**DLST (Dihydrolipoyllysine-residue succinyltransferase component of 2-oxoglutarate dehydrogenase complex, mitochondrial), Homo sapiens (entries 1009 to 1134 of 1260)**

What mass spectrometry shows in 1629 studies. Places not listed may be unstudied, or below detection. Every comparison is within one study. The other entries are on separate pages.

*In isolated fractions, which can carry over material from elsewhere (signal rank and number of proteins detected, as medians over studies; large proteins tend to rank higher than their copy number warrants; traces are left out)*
- HCT116 cells, membranes	rank 570 of 2400 (1 study)
- SH-SY5Y cells, cell surface	rank 560 of 2300 (1 study)
- BEAS-2B cells, cytoplasm	rank 730 of 3800 (1 study)
- fibroblasts, nucleus (Homo sapiens with Murine respirovirus)	rank 970 of 6600 (1 study)
- RPMI 8226 cells, cell surface	rank 640 of 2900 (2 studies, 600 to 690)
- K562 cells, NP-40-soluble fraction	rank 880 of 5400 (1 study)
- REH cells, cell surface	rank 580 of 2300 (1 study)
- RPE1 cells, DNA-protein cross-links	rank 570 of 2200 (1 study)
- SK-BR-3 cells, membranes	rank 610 of 2500 (1 study)
- SK-N-AS cells, plasma membrane	rank 820 of 4400 (1 study)
- bronchial epithelial cells, mucus	rank 790 of 4000 (1 study)
- metastatic melanoma tissue, extracellular vesicles	rank 990 of 6000 (1 study)
- rhabdomyosarcoma cells, membranes	rank 870 of 4500 (1 study)
- iPSC-derived motor neurons, synaptosomes	rank 760 of 3300 (1 study)
- cancer-associated fibroblasts, culture medium	rank 850 of 4100 (1 study)
- U2OS cells, nucleus	rank 760 of 3100 (1 study)
- HBEC34-KT cells, culture medium	rank 970 of 5000 (1 study)
- iPSC-derived cortical neurons, insoluble fraction	rank 790 of 3200 (1 study)
- NCI-H358 cells in decellularized lung scaffold, extracellular matrix extract (Homo sapiens with Rattus norvegicus)	rank 780 of 3000 (1 study)
- NCI-H358 tumoroids, extracellular matrix extract	rank 730 of 2500 (1 study)
- HEK293T cells, extracellular vesicles	rank 950 of 4200 (1 study)
- spinal cord, synaptoneurosomes	rank 1100 of 5500 (1 study)
- MM.1S cells, cell surface	rank 820 of 2900 (1 study)
- KG-1a cells, SMA-resistant membranes	rank 790 of 2700 (1 study)
- vascular smooth muscle cells, extracellular vesicles	rank 970 of 3900 (1 study)
- colorectal cancer cell lines, culture medium	rank 1000 of 4100 (1 study)
- H1299 cells, nuclear inclusions	rank 920 of 3300 (1 study)
- brain microvascular endothelial cells, extracellular vesicles	rank 860 of 2900 (1 study)
- K562 cells, lysosomes	rank 1000 of 3700 (1 study)
- nasal epithelial cells, mucus	rank 1100 of 4000 (1 study)
- A549 cells, early endosomes (Homo sapiens with Influenza A virus)	rank 1600 of 7400 (1 study)
- pancreatic cancer cell lines, culture medium	rank 1200 of 4100 (1 study)
- HEK293T cells, microsomes	rank 1600 of 6400 (1 study)
- 16HBE14o- cells, microvesicles (Homo sapiens with Mycobacteroides abscessus)	rank 1300 of 4500 (1 study)
- Huh7 cells, cytoplasm	rank 1500 of 5700 (1 study)

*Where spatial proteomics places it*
- mitochondrion	U2OS cells, Flp-In 293 cells, MRC-5 cells, fibroblasts, HFFF2 cells, liver, HEK293 cells, SGBS adipocytes, THP-1 cells, iNeurons, iPSC-CMs, CFBE41o- cells, A549 cells

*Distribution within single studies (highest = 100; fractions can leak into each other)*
- upper aerodigestive tract cancer cell lines 100, biliary tract cancer cell lines 93, bone cancer cell lines 81, esophagus cancer cell lines 80, down to kidney cancer cell lines 39
- SK-BR-3 cells 100, MCF7 cells 75, HCC1187 cells 67, LCC2 cells 66, down to HCC1569 cells 46
- SQ20B cells 100, JSQ-3 cells 56, SCC61 cells 20
- cortical neurons 100, induced pluripotent stem cells 40, neural progenitor cells 39
- hepatocytes 100, Kupffer cells 47, hepatic stellate cells 26, liver sinusoidal endothelial cells 15
- foreskin fibroblasts 100, induced pluripotent stem cells 57, embryoid bodies 48
- ME-1 cells 100, HL-60 cells 97, ML-2 cells 93, KG-1a cells 83, down to SKM-1 cells 28
- COG-LL-355h cells 100, TANOUE cells 96, NALM-16 cells 95, TALL-104 cells 93, down to Jurkat cells 39
- SU.86.86 cells 100, KYSE-270 cells 75, TT cells 71, COR-L24 cells 30
- spinal cord 100, cerebellar cortex 81, cerebral cortex 75, subplate 62, down to dorsal subventricular zone 39
- Caco-2 cells membranes 100, SK-BR-3 cells membranes 55, PNT2 cells membranes 28
- fractions of trophectoderm stem cells: nanovesicles 100, whole 31, extracellular vesicles 9
- SK-N-AS cells 100, CAL-33 cells 84, HEK293T cells 48, Jurkat cells 28
- U2OS cells 100, RPE1 cells 85, HCT116 cells 65, HEK293T cells 48
- SNU-387 cells 100, HepG2 cells 88, HuH-1 cells 59, SNU-182 cells 57, down to PLC/PRF/5 cells 25
- A431 cells 100, NCI-H2030 cells 72, MCF7 cells 60, BLM cells 58, down to Jurkat cells 14
- SW1990 cells 100, AsPC-1 cells 79, Panc 10.05 cells 62, PANC-1 cells 43, down to HPAC cells 42
- SNU-387 cells 100, HepG2 cells 89, PH5CM-LTb1 cells 79, PH5CH-LTm cells 74, down to PLC/PRF/5 cells 25
- pancreatic stellate cells 100, PANC-1 and stellate cell co-culture 43, PANC-1 cells 41
- NIH:OVCAR-3 cells 100, KURAMOCHI cells 98, CaOV3 cells 98, SK-OV-3 cells 77, down to ES-2 cells 47
- bone marrow reticulocytes 100
- MCF10A cells 100, MDA-MB-231 cells 38, BT-549 cells 33
- fractions of HEK293T cells: whole 100, microsomes 44, REEP5-positive ER membrane vesicles 23
- fractions of HEK293T cells: whole 100, microsomes 30, SEC61b-positive ER membrane vesicles 28
- fractions of MDA-MB-231 cells: motile vesicles 100, blebbisomes 51, large extracellular vesicles 22, small extracellular vesicles 1

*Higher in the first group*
- 2-cell embryo vs germinal vesicle oocyte [human oocytes and preimplantation embryos from clinically discarded material]: 1.8-fold (n=2)
- CR-1-31-B (10 nM, 36 h) vs DMSO [human A375 melanoma cells]: 1.6-fold (n=4)
- ARDS vs healthy control [sorted CD14++CD16- classical blood monocytes of adults]: 1.6-fold (n=4)
- neurons vs neural progenitor cells [cortical neurons differentiated from human induced pluripotent stem cells vs neural progenitor cells differentiated from human induced pluripotent stem cells]: 2-fold (n=6)
- cortical organoids (IDMA medium) vs undifferentiated iPSCs [10-week cortical organoids differentiated from human induced pluripotent stem cells vs human induced pluripotent stem cells (UCLiOO017-A-1 line)]: 2.5-fold (n=3)
- cortical organoids (BrainPhys medium) vs undifferentiated iPSCs [10-week cortical organoids differentiated from human induced pluripotent stem cells vs human induced pluripotent stem cells (UCLiOO017-A-1 line)]: 4.3-fold (n=3)
- 30 days of differentiation vs undifferentiated stem cells [human neocortex-derived neuroepithelial stem cell cultures]: 1.7-fold (n=3)
- 60 days of differentiation vs undifferentiated stem cells [human neocortex-derived neuroepithelial stem cell cultures]: 2.4-fold (n=3)
- 90 days of differentiation vs undifferentiated stem cells [human neocortex-derived neuroepithelial stem cell cultures]: 3-fold (n=3)
- rosiglitazone vs solvent control [adipocytes differentiated in culture from stromal vascular fraction cells of human subcutaneous adipose tissue]: 3.4-fold (n=7)
- UVA irradiation (7 days) vs unirradiated [primary normal human epidermal keratinocytes (NHEK) expanded in culture]: quantified only in UVA 7 d (n=3)
- Barrett's esophagus vs normal esophagus [esophageal biopsies from humans]: 3-fold (n=5)
- doxycycline-induced EWSR1-FLI1 knockdown vs untreated [human EW-1 Ewing sarcoma cells with doxycycline-inducible EWSR1-FLI1 shRNA]: 1.8-fold (n=3)
- HSV-1 infection 48 h vs 0 h [human gingival fibroblasts cultured in vitro]: 1.7-fold (n=3)
- HSV-1 infection 72 h vs 0 h [human gingival fibroblasts cultured in vitro]: 1.6-fold (n=3)
- YRDC knockdown vs control knockdown, both in high threonine medium [human GSC456 glioblastoma stem cells]: 1.5-fold (n=4)
- chloroquine vs untreated [human Hap1 cells]: 1.4-fold (n=2)
- chloroquine vs untreated, both DDI2 knockout [human Hap1 cells]: 1.4-fold (n=2)
- AIFM1 knockout vs wild type [AIFM1 complex size-exclusion fractions (100-200 kDa) of lysates from human HEK293T cells]: quantified only in AIFM1 KO (n=4)
- day 12 of hepatogenic differentiation vs day 0 undifferentiated [human induced pluripotent stem cells undergoing hepatogenic differentiation]: 1.6-fold (n=4)
- day 12 of HC3X differentiation vs day 0 undifferentiated [human induced pluripotent stem cells undergoing hepatogenic differentiation]: 2-fold (n=4)
- day 20 of HC3X differentiation vs day 0 undifferentiated [human induced pluripotent stem cells undergoing hepatogenic differentiation]: 2.7-fold (n=4)
- narciclasine (24 h) vs DMSO [human HMC3 microglial cells]: 1.7-fold (n=3)
- Torin2 (24 h) vs DMSO [human HMC3 microglial cells]: 1.7-fold (n=3)
- RSL3 vs vehicle (DMSO) [human HT-1080 fibrosarcoma cells]: 1.4-fold (n=3)
- MERS-CoV infection (24 h) vs mock [human Huh7 hepatoma cells]: 1.6-fold (n=3)
- day 7 vs day 0 of differentiation [human imBMEP-A immortalized bone marrow erythroid progenitor cells]: 2.4-fold (n=8)
- replicative senescent vs proliferative [NP-40-insoluble fraction of human IMR90 lung fibroblasts]: 2.1-fold (n=4)
- replicative senescent vs proliferative, both ATP-supplemented [NP-40-insoluble fraction of human IMR90 lung fibroblasts]: 2.7-fold (n=4)
- Ngn2-induced neurons (18 days) vs hiPSCs [human hiPSC-derived Ngn2-induced neurons vs human hiPSCs]: 2.5-fold (n=2)
- differentiation time point 10 vs time point 1 [human iPSC-derived NGN2-induced glutamatergic neurons]: 2.9-fold (n=2)
- day 4 vs day 0 of neuronal differentiation [H9 human embryonic stem cells differentiating into induced neurons by NGN2 induction]: 1.5-fold (n=2)
- day 6 vs day 0 of neuronal differentiation [H9 human embryonic stem cells differentiating into induced neurons by NGN2 induction]: 1.6-fold (n=2)
- day 8 vs day 0 of neuronal differentiation [H9 human embryonic stem cells differentiating into induced neurons by NGN2 induction]: 1.4-fold (n=2)
- day 10 vs day 0 of neuronal differentiation [H9 human embryonic stem cells differentiating into induced neurons by NGN2 induction]: 1.4-fold (n=2)
- day 12 vs day 0 of neuronal differentiation [H9 human embryonic stem cells differentiating into induced neurons by NGN2 induction]: 1.5-fold (n=2)
- 9 days of differentiation vs undifferentiated iPSCs [human iPSC-derived NGN2-induced glial-free excitatory neurons (igNeurons) differentiated from iPSCs]: 1.8-fold (n=3)
- day 40 neurons vs undifferentiated iPSCs [human iPSC-derived NGN2-induced glial-free excitatory neurons (igNeurons) differentiated from iPSCs]: 3.2-fold (n=3)
- day 7 of neuronal induction vs undifferentiated iPSCs [human iPSC-derived cells carrying doxycycline-inducible NGN2, cultured feeder-free]: 2.1-fold (n=3)
- day 14 of neuronal induction vs undifferentiated iPSCs [human iPSC-derived cells carrying doxycycline-inducible NGN2, cultured feeder-free]: 2.4-fold (n=3)
- day 60 vs day 5 of maturation, wild type [human iPSC-derived cardiomyocytes]: 4.1-fold (n=3)
- day 60 vs day 5 of maturation, cTnC D65A mutant [human iPSC-derived cardiomyocytes]: 2.5-fold (n=3)
- day 17 of differentiation vs day 0 [human induced pluripotent stem cells differentiated into keratinocytes in culture]: 1.5-fold (n=5)
- day 3 of neuronal differentiation vs undifferentiated iPSCs [human KOLF2.1J iPSCs differentiated into neurons in culture]: 2.7-fold (n=5)
- day 7 of neuronal differentiation vs undifferentiated iPSCs [human KOLF2.1J iPSCs differentiated into neurons in culture]: 5.1-fold (n=5)
- day 10 of neuronal differentiation vs undifferentiated iPSCs [human KOLF2.1J iPSCs differentiated into neurons in culture]: 3.2-fold (n=5)
- day 14 of neuronal differentiation vs undifferentiated iPSCs [human KOLF2.1J iPSCs differentiated into neurons in culture]: 3-fold (n=5); this study has 2 more such comparisons
- day 5 vs day 0 of doxycycline-induced NGN3 differentiation [human NGN3-inducible iPSC-derived neurons (NGN3m line) differentiated in culture]: 1.7-fold (n=3)
- day 5 vs day 3 of doxycycline-induced NGN3 differentiation [human NGN3-inducible iPSC-derived neurons (NGN3m line) differentiated in culture]: 1.9-fold (n=3)
- day 7 of differentiation vs day 0 iPSCs [human Ff-I01 iPSCs differentiated into hepatocyte-like cells in 2D culture]: 1.6-fold (n=3)
- day 9 of differentiation vs day 0 iPSCs [human Ff-I01 iPSCs differentiated into hepatocyte-like cells in 2D culture]: 1.7-fold (n=3)
- day 11 of differentiation vs day 0 iPSCs [human Ff-I01 iPSCs differentiated into hepatocyte-like cells in 2D culture]: 1.6-fold (n=3)
- day 13 of differentiation vs day 0 iPSCs [human Ff-I01 iPSCs differentiated into hepatocyte-like cells in 2D culture]: 1.9-fold (n=3); this study has 2 more such comparisons
- apical-out suspension culture vs Matrigel culture, both in differentiation medium for 6 days [human jejunal enteroids derived from adult stem cells]: 1.6-fold (n=4)
- PMA vs untreated, in SNORD127-inactivated cells [human K562 cells with SNORD127 gene inactivated]: 1.5-fold (n=3)
- imatinib-resistant ImR vs parental K562, both drug-free [human K562 chronic myeloid leukemia cells and their imatinib-resistant derivative ImR]: 2.2-fold (n=4)
- day 15 of differentiation vs day 0, wild type [human LUHMES cells differentiated towards neurons in culture]: 1.9-fold (n=3)
- M1 macrophages vs monocytes [monocyte-derived myeloid cells from healthy human blood donors vs monocytes from healthy human blood donors]: 1.7-fold (n=3)
- palbociclib (7 days) vs DMSO, in serum-containing medium [human MDA-MB-231 breast cancer cells]: 1.6-fold (n=2)
- palbociclib (7 days) vs DMSO, serum-free medium for the last 24 h [human MDA-MB-231 breast cancer cells]: 1.6-fold (n=3)
- palbociclib (7 days) vs DMSO [serum-free culture medium of human MDA-MB-231 breast cancer cells]: 2.1-fold (n=3)
- E14 (1 µM, 18 h) vs DMSO [human MM.1S multiple myeloma cells]: 3.1-fold (n=4)
- 100 nM crenolanib vs DMSO control [human MOLM-14 acute myeloid leukemia cells]: 1.4-fold (n=3)
- radioresistant OE33R vs parental radiosensitive OE33P [human OE33 oesophageal adenocarcinoma cells]: 1.5-fold (n=4)
- day 59 duct-like organoids vs day 13 pancreatic progenitors [pancreatic cells differentiated in vitro from human embryonic stem cell line HUES8]: 1.7-fold (n=3)